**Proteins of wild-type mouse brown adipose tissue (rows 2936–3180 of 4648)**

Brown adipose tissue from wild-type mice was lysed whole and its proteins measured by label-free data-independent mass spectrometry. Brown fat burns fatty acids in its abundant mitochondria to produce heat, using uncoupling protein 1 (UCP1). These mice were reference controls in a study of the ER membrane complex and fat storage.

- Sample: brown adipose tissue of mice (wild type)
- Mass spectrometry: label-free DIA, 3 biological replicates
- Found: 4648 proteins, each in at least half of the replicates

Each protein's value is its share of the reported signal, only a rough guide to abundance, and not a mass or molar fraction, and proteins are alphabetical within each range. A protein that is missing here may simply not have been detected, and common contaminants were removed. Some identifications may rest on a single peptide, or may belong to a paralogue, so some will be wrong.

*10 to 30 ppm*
{"Symbol": "Abcc1", "Accession": "O35379", "Protein": "Multidrug resistance-associated protein 1"}
{"Symbol": "Abcf3", "Accession": "Q8K268", "Protein": "ATP-binding cassette sub-family F member 3"}
{"Symbol": "Abcg2", "Accession": "Q7TMS5", "Protein": "Broad substrate specificity ATP-binding cassette transporter ABCG2"}
{"Symbol": "Abraxas2", "Accession": "Q3TCJ1", "Protein": "BRISC complex subunit Abraxas 2"}
{"Symbol": "Ace", "Accession": "P09470", "Protein": "Angiotensin-converting enzyme"}
{"Symbol": "Acy1", "Accession": "Q99JW2", "Protein": "Aminoacylase-1"}
{"Symbol": "Ado", "Accession": "Q6PDY2", "Protein": "2-aminoethanethiol dioxygenase"}
{"Symbol": "Agfg1", "Accession": "Q8K2K6", "Protein": "Arf-GAP domain and FG repeat-containing protein 1"}
{"Symbol": "Ahsa2", "Accession": "Q8N9S3", "Protein": "Activator of 90 kDa heat shock protein ATPase homolog 2"}
{"Symbol": "Alg2", "Accession": "Q9DBE8", "Protein": "Alpha-1,3/1,6-mannosyltransferase ALG2"}
{"Symbol": "Amdhd2", "Accession": "Q8JZV7", "Protein": "N-acetylglucosamine-6-phosphate deacetylase"}
{"Symbol": "Ano6", "Accession": "Q6P9J9", "Protein": "Anoctamin-6"}
{"Symbol": "Anxa8", "Accession": "O35640", "Protein": "Annexin A8"}
{"Symbol": "Ap3d1", "Accession": "O54774", "Protein": "AP-3 complex subunit delta-1"}
{"Symbol": "Ap3m1", "Accession": "Q9JKC8", "Protein": "AP-3 complex subunit mu-1"}
{"Symbol": "Aplp2", "Accession": "Q06335", "Protein": "Amyloid beta precursor like protein 2"}
{"Symbol": "Apoa2", "Accession": "P09813", "Protein": "Apolipoprotein A-II"}
{"Symbol": "Apom", "Accession": "Q9Z1R3", "Protein": "Apolipoprotein M"}
{"Symbol": "Arfip1", "Accession": "G5E8V9", "Protein": "Arfaptin-1"}
{"Symbol": "Arg1", "Accession": "Q61176", "Protein": "Arginase-1"}
{"Symbol": "Arhgap18", "Accession": "Q8K0Q5", "Protein": "Rho GTPase-activating protein 18"}
{"Symbol": "Arhgef12", "Accession": "Q8R4H2", "Protein": "Rho guanine nucleotide exchange factor 12"}
{"Symbol": "Arhgef7", "Accession": "Q9ES28", "Protein": "Rho guanine nucleotide exchange factor 7"}
{"Symbol": "Arsb", "Accession": "P50429", "Protein": "Arylsulfatase B"}
{"Symbol": "Bet1", "Accession": "O35623", "Protein": "BET1 homolog"}
{"Symbol": "Birc6", "Accession": "O88738", "Protein": "Dual E2 ubiquitin-conjugating enzyme/E3 ubiquitin-protein ligase BIRC6"}
{"Symbol": "Bpnt2", "Accession": "Q80V26", "Protein": "Golgi-resident adenosine 3',5'-bisphosphate 3'-phosphatase"}
{"Symbol": "Brcc3", "Accession": "P46737", "Protein": "Lys-63-specific deubiquitinase BRCC36"}
{"Symbol": "Brox", "Accession": "Q8K2Q7", "Protein": "BRO1 domain-containing protein BROX"}
{"Symbol": "Bud31", "Accession": "Q6PGH1", "Protein": "Protein BUD31 homolog"}
{"Symbol": "C8a", "Accession": "Q8K182", "Protein": "Complement component C8 alpha chain"}
{"Symbol": "C8b", "Accession": "Q8BH35", "Protein": "Complement component C8 beta chain"}
{"Symbol": "Ca14", "Accession": "Q9WVT6", "Protein": "Carbonic anhydrase 14"}
{"Symbol": "Capg", "Accession": "P24452", "Protein": "Macrophage-capping protein"}
{"Symbol": "Carm1", "Accession": "Q9WVG6", "Protein": "Histone-arginine methyltransferase CARM1"}
{"Symbol": "Carnmt1", "Accession": "Q80UY1", "Protein": "Carnosine N-methyltransferase"}
{"Symbol": "Cars1", "Accession": "Q9ER72", "Protein": "Cysteine--tRNA ligase, cytoplasmic"}
{"Symbol": "Caskin2", "Accession": "Q8VHK1", "Protein": "Caskin-2"}
{"Symbol": "Casp3", "Accession": "P70677", "Protein": "Caspase-3"}
{"Symbol": "Cd14", "Accession": "P10810", "Protein": "Monocyte differentiation antigen CD14"}
{"Symbol": "Cd274", "Accession": "Q9EP73", "Protein": "Programmed cell death 1 ligand 1"}
{"Symbol": "Cdc123", "Accession": "Q8CII2", "Protein": "Translation initiation factor eIF2 assembly protein"}
{"Symbol": "Cdk5rap3", "Accession": "Q99LM2", "Protein": "CDK5 regulatory subunit-associated protein 3"}
{"Symbol": "Cgnl1", "Accession": "Q6AW69", "Protein": "Cingulin-like protein 1"}
{"Symbol": "Chchd1", "Accession": "Q9CQA6", "Protein": "Small ribosomal subunit protein mS37"}
{"Symbol": "Ckap4", "Accession": "Q8BMK4", "Protein": "Cytoskeleton-associated protein 4"}
{"Symbol": "Cldn5", "Accession": "O54942", "Protein": "Claudin-5"}
{"Symbol": "Cmc1", "Accession": "Q9CPZ8", "Protein": "COX assembly mitochondrial protein homolog"}
{"Symbol": "Cmtm4", "Accession": "Q8CJ61", "Protein": "CKLF-like MARVEL transmembrane domain-containing protein 4"}
{"Symbol": "Cmtm6", "Accession": "Q9CZ69", "Protein": "CKLF-like MARVEL transmembrane domain-containing protein 6"}
{"Symbol": "Cnih4", "Accession": "Q9CX13", "Protein": "Protein cornichon homolog 4"}
{"Symbol": "Cnot1", "Accession": "Q6ZQ08", "Protein": "CCR4-NOT transcription complex subunit 1"}
{"Symbol": "Colgalt1", "Accession": "Q8K297", "Protein": "Procollagen galactosyltransferase 1"}
{"Symbol": "Commd2", "Accession": "Q8BXC6", "Protein": "COMM domain-containing protein 2"}
{"Symbol": "Coro2b", "Accession": "Q8BH44", "Protein": "Coronin-2B"}
{"Symbol": "Cpn2", "Accession": "Q9DBB9", "Protein": "Carboxypeptidase N subunit 2"}
{"Symbol": "Csnk2a2", "Accession": "O54833", "Protein": "Casein kinase II subunit alpha'"}
{"Symbol": "Ctps2", "Accession": "P70303", "Protein": "CTP synthase 2"}
{"Symbol": "Ctsc", "Accession": "P97821", "Protein": "Dipeptidyl peptidase 1"}
{"Symbol": "Cul3", "Accession": "Q9JLV5", "Protein": "Cullin-3"}
{"Symbol": "Cul4a", "Accession": "Q3TCH7", "Protein": "Cullin-4A"}
{"Symbol": "Ddc", "Accession": "O88533", "Protein": "Aromatic-L-amino-acid decarboxylase"}
{"Symbol": "Dennd10", "Accession": "Q9D8N2", "Protein": "DENN domain-containing protein 10"}
{"Symbol": "Dera", "Accession": "Q91YP3", "Protein": "Deoxyribose-phosphate aldolase"}
{"Symbol": "Derl2", "Accession": "Q8BNI4", "Protein": "Derlin-2"}
{"Symbol": "Diaph2", "Accession": "O70566", "Protein": "Protein diaphanous homolog 2"}
{"Symbol": "Dnaaf1", "Accession": "Q9D2H9", "Protein": "Dynein axonemal assembly factor 1"}
{"Symbol": "Dock1", "Accession": "Q8BUR4", "Protein": "Dedicator of cytokinesis protein 1"}
{"Symbol": "Dpp7", "Accession": "Q9ET22", "Protein": "Dipeptidyl peptidase 2"}
{"Symbol": "Dusp23", "Accession": "Q6NT99", "Protein": "Dual specificity protein phosphatase 23"}
{"Symbol": "Eef1a2", "Accession": "P62631", "Protein": "Elongation factor 1-alpha 2"}
{"Symbol": "Efemp1", "Accession": "Q8BPB5", "Protein": "EGF-containing fibulin-like extracellular matrix protein 1"}
{"Symbol": "Efl1", "Accession": "Q8C0D5", "Protein": "Elongation factor-like GTPase 1"}
{"Symbol": "Egln1", "Accession": "Q91YE3", "Protein": "Egl nine homolog 1"}
{"Symbol": "Eif2b1", "Accession": "Q99LC8", "Protein": "Translation initiation factor eIF2B subunit alpha"}
{"Symbol": "Eif2b2", "Accession": "Q99LD9", "Protein": "Translation initiation factor eIF2B subunit beta"}
{"Symbol": "Eif2b5", "Accession": "Q8CHW4", "Protein": "Translation initiation factor eIF2B subunit epsilon"}
{"Symbol": "Elac2", "Accession": "Q80Y81", "Protein": "Zinc phosphodiesterase ELAC protein 2"}
{"Symbol": "Erh", "Accession": "P84089", "Protein": "Enhancer of rudimentary homolog"}
{"Symbol": "Exoc7", "Accession": "O35250", "Protein": "Exocyst complex component 7"}
{"Symbol": "Fam13a", "Accession": "Q8BGI4", "Protein": "Protein FAM13A"}
{"Symbol": "Fam177a1", "Accession": "Q8BR63", "Protein": "Protein FAM177A1"}
{"Symbol": "Fbln1", "Accession": "Q08879", "Protein": "Fibulin-1"}
{"Symbol": "Fbxl20", "Accession": "Q9CZV8", "Protein": "F-box/LRR-repeat protein 20"}
{"Symbol": "Fbxo22", "Accession": "Q78JE5", "Protein": "F-box only protein 22"}
{"Symbol": "Fcho2", "Accession": "Q3UQN2", "Protein": "F-BAR domain only protein 2"}
{"Symbol": "Flnc", "Accession": "Q8VHX6", "Protein": "Filamin-C"}
{"Symbol": "Fmo2", "Accession": "Q8K2I3", "Protein": "Dimethylaniline monooxygenase [N-oxide-forming] 2"}
{"Symbol": "Ganc", "Accession": "Q8BVW0", "Protein": "Neutral alpha-glucosidase C"}
{"Symbol": "Gatd1", "Accession": "Q8BFQ8", "Protein": "Glutamine amidotransferase-like class 1 domain-containing protein 1"}
{"Symbol": "Git1/Git2", "Accession": "Q68FF6", "Protein": "ARF GTPase-activating protein GIT1"}
{"Symbol": "Glg1", "Accession": "Q61543", "Protein": "Golgi apparatus protein 1"}
{"Symbol": "Gls", "Accession": "D3Z7P3", "Protein": "Glutaminase kidney isoform, mitochondrial"}
{"Symbol": "Glyr1", "Accession": "Q922P9", "Protein": "Cytokine-like nuclear factor N-PAC"}
{"Symbol": "Gnpat", "Accession": "P98192", "Protein": "Dihydroxyacetone phosphate acyltransferase"}
{"Symbol": "Gosr1", "Accession": "O88630", "Protein": "Golgi SNAP receptor complex member 1"}
{"Symbol": "Gosr2", "Accession": "O35166", "Protein": "Golgi SNAP receptor complex member 2"}
{"Symbol": "Gpld1", "Accession": "O70362", "Protein": "Phosphatidylinositol-glycan-specific phospholipase D"}
{"Symbol": "Gstm7", "Accession": "Q80W21", "Protein": "Glutathione S-transferase Mu 7"}
{"Symbol": "Gtpbp1", "Accession": "O08582", "Protein": "GTP-binding protein 1"}
{"Symbol": "Gtpbp8", "Accession": "Q9CY28", "Protein": "GTP-binding protein 8"}
{"Symbol": "Gusb", "Accession": "P12265", "Protein": "Beta-glucuronidase"}
{"Symbol": "H2bc9/H2bc4", "Accession": "Q64478", "Protein": "Histone H2B type 1-H"}
{"Symbol": "Hacl1", "Accession": "Q9QXE0", "Protein": "2-hydroxyacyl-CoA lyase 1"}
{"Symbol": "Hcrtr2", "Accession": "P58308", "Protein": "Orexin receptor type 2"}
{"Symbol": "Hdac6", "Accession": "Q9Z2V5", "Protein": "Protein deacetylase HDAC6"}
{"Symbol": "Hgs", "Accession": "Q99LI8", "Protein": "Hepatocyte growth factor-regulated tyrosine kinase substrate"}
{"Symbol": "Hsdl1", "Accession": "Q8BTX9", "Protein": "Inactive hydroxysteroid dehydrogenase-like protein 1"}
{"Symbol": "Hspb8", "Accession": "Q9JK92", "Protein": "Heat shock protein beta-8"}
{"Symbol": "Ifit3", "Accession": "Q64345", "Protein": "Interferon-induced protein with tetratricopeptide repeats 3"}
{"Symbol": "Inhca", "Accession": "Q9DBD0", "Protein": "Inhibitor of carbonic anhydrase"}
{"Symbol": "Insr", "Accession": "P15208", "Protein": "Insulin receptor"}
{"Symbol": "Ipo9", "Accession": "Q91YE6", "Protein": "Importin-9"}
{"Symbol": "Itm2b", "Accession": "O89051", "Protein": "Integral membrane protein 2B"}
{"Symbol": "Kif1c/Kif13a", "Accession": "O35071", "Protein": "Kinesin-like protein KIF1C"}
{"Symbol": "Kif2a", "Accession": "P28740", "Protein": "Kinesin-like protein KIF2A"}
{"Symbol": "Klc2/Klc4", "Accession": "O88448", "Protein": "Kinesin light chain 2"}
{"Symbol": "Klc4", "Accession": "Q9DBS5", "Protein": "Kinesin light chain 4"}
{"Symbol": "Klkb1", "Accession": "P26262", "Protein": "Plasma kallikrein"}
{"Symbol": "Kpna3", "Accession": "O35344", "Protein": "Importin subunit alpha-4"}
{"Symbol": "Lemd2", "Accession": "Q6DVA0", "Protein": "LEM domain-containing protein 2"}
{"Symbol": "Lmf2", "Accession": "Q8C3X8", "Protein": "Lipase maturation factor 2"}
{"Symbol": "Lss", "Accession": "Q8BLN5", "Protein": "Lanosterol synthase"}
{"Symbol": "Mapkapk2", "Accession": "P49138", "Protein": "MAP kinase-activated protein kinase 2"}
{"Symbol": "Mbl2", "Accession": "P41317", "Protein": "Mannose-binding protein C"}
{"Symbol": "Mif4gd", "Accession": "Q3UBZ5", "Protein": "MIF4G domain-containing protein"}
{"Symbol": "Mocs1", "Accession": "Q5RKZ7", "Protein": "Molybdenum cofactor biosynthesis protein 1"}
{"Symbol": "Mospd1", "Accession": "Q8VEL0", "Protein": "Motile sperm domain-containing protein 1"}
{"Symbol": "Myct1", "Accession": "Q8R411", "Protein": "Myc target protein 1"}
{"Symbol": "Myo3b", "Accession": "Q1EG27", "Protein": "Myosin-IIIb"}
{"Symbol": "Nagk", "Accession": "Q9QZ08", "Protein": "N-acetyl-D-glucosamine kinase"}
{"Symbol": "Nans", "Accession": "Q99J77", "Protein": "N-acetylneuraminate-9-phosphate synthase"}
{"Symbol": "Ncbp2", "Accession": "Q9CQ49", "Protein": "Nuclear cap-binding protein subunit 2"}
{"Symbol": "Nck2/Nck1", "Accession": "O55033", "Protein": "Cytoplasmic protein NCK2"}
{"Symbol": "Ndufaf6", "Accession": "A2AIL4", "Protein": "NADH dehydrogenase (ubiquinone) complex I, assembly factor 6"}
{"Symbol": "Nek7", "Accession": "Q9ES74", "Protein": "Serine/threonine-protein kinase Nek7"}
{"Symbol": "Nek9", "Accession": "Q8K1R7", "Protein": "Serine/threonine-protein kinase Nek9"}
{"Symbol": "Nt5c", "Accession": "Q9JM14", "Protein": "5'(3')-deoxyribonucleotidase, cytosolic type"}
{"Symbol": "Nudcd2", "Accession": "Q9CQ48", "Protein": "NudC domain-containing protein 2"}
{"Symbol": "Nup107", "Accession": "Q8BH74", "Protein": "Nuclear pore complex protein Nup107"}
{"Symbol": "Otop1", "Accession": "Q80VM9", "Protein": "Proton channel OTOP1"}
{"Symbol": "P01643", "Accession": "P01643", "Protein": "Ig kappa chain V-V region MOPC 173"}
{"Symbol": "P01878", "Accession": "P01878", "Protein": "Ig alpha chain C region"}
{"Symbol": "Paox", "Accession": "Q8C0L6", "Protein": "Peroxisomal N(1)-acetyl-spermine/spermidine oxidase"}
{"Symbol": "Papss1", "Accession": "Q60967", "Protein": "Bifunctional 3'-phosphoadenosine 5'-phosphosulfate synthase 1"}
{"Symbol": "Pcmtd1", "Accession": "P59913", "Protein": "Protein-L-isoaspartate O-methyltransferase domain-containing protein 1"}
{"Symbol": "Pdia5", "Accession": "Q921X9", "Protein": "Protein disulfide-isomerase A5"}
{"Symbol": "Pdxdc1", "Accession": "Q99K01", "Protein": "Pyridoxal-dependent decarboxylase domain-containing protein 1"}
{"Symbol": "Pet100", "Accession": "P0DJE0", "Protein": "Protein PET100 homolog, mitochondrial"}
{"Symbol": "Pex16", "Accession": "Q91XC9", "Protein": "Peroxisomal membrane protein PEX16"}
{"Symbol": "Pfdn2", "Accession": "O70591", "Protein": "Prefoldin subunit 2"}
{"Symbol": "Pfn2", "Accession": "Q9JJV2", "Protein": "Profilin-2"}
{"Symbol": "Pgm5", "Accession": "Q8BZF8", "Protein": "Phosphoglucomutase-like protein 5"}
{"Symbol": "Pi16", "Accession": "Q9ET66", "Protein": "Peptidase inhibitor 16"}
{"Symbol": "Pin1", "Accession": "Q9QUR7", "Protein": "Peptidyl-prolyl cis-trans isomerase NIMA-interacting 1"}
{"Symbol": "Pla2g15", "Accession": "Q8VEB4", "Protein": "Lysosomal phospholipase A and acyltransferase"}
{"Symbol": "Plekhf2", "Accession": "Q91WB4", "Protein": "Pleckstrin homology domain-containing family F member 2"}
{"Symbol": "Plxna1/Plxna4", "Accession": "P70206", "Protein": "Plexin-A1"}
{"Symbol": "Pnn", "Accession": "O35691", "Protein": "Pinin"}
{"Symbol": "Pnpla6", "Accession": "Q3TRM4", "Protein": "Patatin-like phospholipase domain-containing protein 6"}
{"Symbol": "Pofut2", "Accession": "Q8VHI3", "Protein": "GDP-fucose protein O-fucosyltransferase 2"}
{"Symbol": "Pon2", "Accession": "Q62086", "Protein": "Serum paraoxonase/arylesterase 2"}
{"Symbol": "Ppic", "Accession": "P30412", "Protein": "Peptidyl-prolyl cis-trans isomerase C"}
{"Symbol": "Ppm1g", "Accession": "Q61074", "Protein": "Protein phosphatase 1G"}
{"Symbol": "Ppm1k", "Accession": "Q8BXN7", "Protein": "Protein phosphatase Mn(2+)-dependent 1K"}
{"Symbol": "Ppp1cc", "Accession": "P63087", "Protein": "Serine/threonine-protein phosphatase PP1-gamma catalytic subunit"}
{"Symbol": "Ppp2r5c", "Accession": "Q60996", "Protein": "Serine/threonine-protein phosphatase 2A 56 kDa regulatory subunit gamma isoform"}
{"Symbol": "Ppp4c", "Accession": "P97470", "Protein": "Serine/threonine-protein phosphatase 4 catalytic subunit"}
{"Symbol": "Ppp6r3", "Accession": "Q922D4", "Protein": "Serine/threonine-protein phosphatase 6 regulatory subunit 3"}
{"Symbol": "Prpf6", "Accession": "Q91YR7", "Protein": "Pre-mRNA-processing factor 6"}
{"Symbol": "Prrc2c", "Accession": "Q3TLH4", "Protein": "Protein PRRC2C"}
{"Symbol": "Prune1", "Accession": "Q8BIW1", "Protein": "Exopolyphosphatase PRUNE1"}
{"Symbol": "Pter", "Accession": "Q60866", "Protein": "N-acetyltaurine hydrolase"}
{"Symbol": "Pttg1ip", "Accession": "Q8R143", "Protein": "Pituitary tumor-transforming gene 1 protein-interacting protein"}
{"Symbol": "Pym1", "Accession": "Q8CHP5", "Protein": "Partner of Y14 and mago"}
{"Symbol": "Qsox1", "Accession": "Q8BND5", "Protein": "Sulfhydryl oxidase 1"}
{"Symbol": "Rab3gap2", "Accession": "Q8BMG7", "Protein": "Rab3 GTPase-activating protein non-catalytic subunit"}
{"Symbol": "Ralgapa2", "Accession": "A3KGS3", "Protein": "Ral GTPase-activating protein subunit alpha-2"}
{"Symbol": "Ranbp2", "Accession": "Q9ERU9", "Protein": "E3 SUMO-protein ligase RanBP2"}
{"Symbol": "Rbm25", "Accession": "B2RY56", "Protein": "RNA-binding protein 25"}
{"Symbol": "Rbm47", "Accession": "Q91WT8", "Protein": "RNA-binding protein 47"}
{"Symbol": "Rbms2", "Accession": "Q8VC70", "Protein": "RNA-binding motif, single-stranded-interacting protein 2"}
{"Symbol": "Rbmx", "Accession": "Q9WV02", "Protein": "RNA-binding motif protein, X chromosome"}
{"Symbol": "Retn", "Accession": "Q99P87", "Protein": "Resistin"}
{"Symbol": "Rftn1", "Accession": "Q6A0D4", "Protein": "Raftlin"}
{"Symbol": "Rnf213", "Accession": "E9Q555", "Protein": "E3 ubiquitin-protein ligase RNF213"}
{"Symbol": "Rwdd1", "Accession": "Q9CQK7", "Protein": "RWD domain-containing protein 1"}
{"Symbol": "S100a4", "Accession": "P07091", "Protein": "Protein S100-A4"}
{"Symbol": "Sardh", "Accession": "Q99LB7", "Protein": "Sarcosine dehydrogenase, mitochondrial"}
{"Symbol": "Scarb1", "Accession": "Q61009", "Protein": "Scavenger receptor class B member 1"}
{"Symbol": "Scrn3", "Accession": "Q3TMH2", "Protein": "Secernin-3"}
{"Symbol": "Serpina3g", "Accession": "Q5I2A0", "Protein": "Serine protease inhibitor A3G"}
{"Symbol": "Serpinb1a", "Accession": "Q9D154", "Protein": "Leukocyte elastase inhibitor A"}
{"Symbol": "Serpind1", "Accession": "P49182", "Protein": "Heparin cofactor 2"}
{"Symbol": "Serpinf1", "Accession": "P97298", "Protein": "Pigment epithelium-derived factor"}
{"Symbol": "Sf3b6", "Accession": "P59708", "Protein": "Splicing factor 3B subunit 6"}
{"Symbol": "Sfxn2", "Accession": "Q925N2", "Protein": "Sideroflexin-2"}
{"Symbol": "Sh3bgrl2", "Accession": "Q8BG73", "Protein": "SH3 domain-binding glutamic acid-rich-like protein 2"}
{"Symbol": "Skic8", "Accession": "Q9ERF3", "Protein": "Superkiller complex protein 8"}
{"Symbol": "Slc25a31", "Accession": "Q3V132", "Protein": "ADP/ATP translocase 4"}
{"Symbol": "Slc25a33", "Accession": "Q3TZX3", "Protein": "Solute carrier family 25 member 33"}
{"Symbol": "Slc25a40", "Accession": "Q8BGP6", "Protein": "Mitochondrial glutathione transporter SLC25A40"}
{"Symbol": "Slc39a7", "Accession": "Q31125", "Protein": "Zinc transporter SLC39A7"}
{"Symbol": "Smarca4", "Accession": "Q3TKT4", "Protein": "SWI/SNF-related matrix-associated actin-dependent regulator of chromatin subfamily A member 4"}
{"Symbol": "Smim12", "Accession": "Q78RX3", "Protein": "Small integral membrane protein 12"}
{"Symbol": "Snrnp40", "Accession": "Q6PE01", "Protein": "U5 small nuclear ribonucleoprotein 40 kDa protein"}
{"Symbol": "Snrpb2", "Accession": "Q9CQI7", "Protein": "U2 small nuclear ribonucleoprotein B''"}
{"Symbol": "Spryd4", "Accession": "Q91WK1", "Protein": "SPRY domain-containing protein 4"}
{"Symbol": "Srpra", "Accession": "Q9DBG7", "Protein": "Signal recognition particle receptor subunit alpha"}
{"Symbol": "Srsf4", "Accession": "Q8VE97", "Protein": "Serine/arginine-rich splicing factor 4"}
{"Symbol": "Stk24/Stk25", "Accession": "Q99KH8", "Protein": "Serine/threonine-protein kinase 24"}
{"Symbol": "Stk38", "Accession": "Q91VJ4", "Protein": "Serine/threonine-protein kinase 38"}
{"Symbol": "Supt6h", "Accession": "Q62383", "Protein": "Transcription elongation factor SPT6"}
{"Symbol": "Syne2", "Accession": "Q6ZWQ0", "Protein": "Nesprin-2"}
{"Symbol": "Syp", "Accession": "Q62277", "Protein": "Synaptophysin"}
{"Symbol": "Tango2", "Accession": "P54797", "Protein": "Transport and Golgi organization 2 homolog"}
{"Symbol": "Tapt1", "Accession": "Q4VBD2", "Protein": "Transmembrane anterior posterior transformation protein 1"}
{"Symbol": "Tbl2", "Accession": "Q9R099", "Protein": "Transducin beta-like protein 2"}
{"Symbol": "Tex264", "Accession": "E9Q137", "Protein": "Testis-expressed protein 264 homolog"}
{"Symbol": "Tgfb1i1", "Accession": "Q62219", "Protein": "Transforming growth factor beta-1-induced transcript 1 protein"}
{"Symbol": "Thop1", "Accession": "Q8C1A5", "Protein": "Thimet oligopeptidase"}
{"Symbol": "Thumpd1", "Accession": "Q99J36", "Protein": "THUMP domain-containing protein 1"}
{"Symbol": "Tk2", "Accession": "Q9R088", "Protein": "Thymidine kinase 2, mitochondrial"}
{"Symbol": "Tkfc", "Accession": "Q8VC30", "Protein": "Triokinase/FMN cyclase"}
{"Symbol": "Tmem19", "Accession": "Q91W52", "Protein": "Transmembrane protein 19"}
{"Symbol": "Tmem79", "Accession": "Q9D709", "Protein": "Transmembrane protein 79"}
{"Symbol": "Tnpo2", "Accession": "Q99LG2", "Protein": "Transportin-2"}
{"Symbol": "Tor1aip2", "Accession": "Q8BYU6", "Protein": "Torsin-1A-interacting protein 2"}
{"Symbol": "Tsg101", "Accession": "Q61187", "Protein": "Tumor susceptibility gene 101 protein"}
{"Symbol": "Ttc23l", "Accession": "A6H6E9", "Protein": "Tetratricopeptide repeat protein 23-like"}
{"Symbol": "Ttl", "Accession": "P38585", "Protein": "Tubulin--tyrosine ligase"}
{"Symbol": "Tubb3", "Accession": "Q9ERD7", "Protein": "Tubulin beta-3 chain"}
{"Symbol": "Ubac2", "Accession": "Q8R1K1", "Protein": "Ubiquitin-associated domain-containing protein 2"}
{"Symbol": "Ube2r2", "Accession": "Q6ZWZ2", "Protein": "Ubiquitin-conjugating enzyme E2 R2"}
{"Symbol": "Ube2v2", "Accession": "Q9D2M8", "Protein": "Ubiquitin-conjugating enzyme E2 variant 2"}
{"Symbol": "Ufl1", "Accession": "Q8CCJ3", "Protein": "E3 UFM1-protein ligase 1"}
{"Symbol": "Uros", "Accession": "P51163", "Protein": "Uroporphyrinogen-III synthase"}
{"Symbol": "Use1", "Accession": "Q9CQ56", "Protein": "Vesicle transport protein USE1"}
{"Symbol": "Usp39", "Accession": "Q3TIX9", "Protein": "Ubiquitin carboxyl-terminal hydrolase 39"}
{"Symbol": "Vps36", "Accession": "Q91XD6", "Protein": "Vacuolar protein-sorting-associated protein 36"}
{"Symbol": "Vps51", "Accession": "Q3UVL4", "Protein": "Vacuolar protein sorting-associated protein 51 homolog"}
{"Symbol": "Wars2", "Accession": "Q9CYK1", "Protein": "Tryptophan--tRNA ligase, mitochondrial"}
{"Symbol": "Wbp2", "Accession": "P97765", "Protein": "WW domain-binding protein 2"}
{"Symbol": "Wdr37", "Accession": "Q8CBE3", "Protein": "WD repeat-containing protein 37"}
{"Symbol": "Yap1", "Accession": "P46938", "Protein": "Transcriptional coactivator YAP1"}